# ureC (Urease subunit alpha) in Pseudomonas aeruginosa

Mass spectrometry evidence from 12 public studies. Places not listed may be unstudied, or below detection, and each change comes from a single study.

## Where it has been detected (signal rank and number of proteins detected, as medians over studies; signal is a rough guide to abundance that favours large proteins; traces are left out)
• cultured cells (Pseudomonas aeruginosa with Pseudomonas phage WCHPA-P1) — rank 1300 of 3400 (1 study)
• pellicle biofilm — rank 1100 of 1800 (1 study)
• cultured cells — rank 1800 of 2800 (11 studies, middle half 1200 to 2000)

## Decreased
• piperacillin (4 h) vs untreated 4 h control [Pseudomonas aeruginosa clinical isolate LESB58 grown in cation-adjusted Mueller-Hinton broth]: 1.7× (n=4)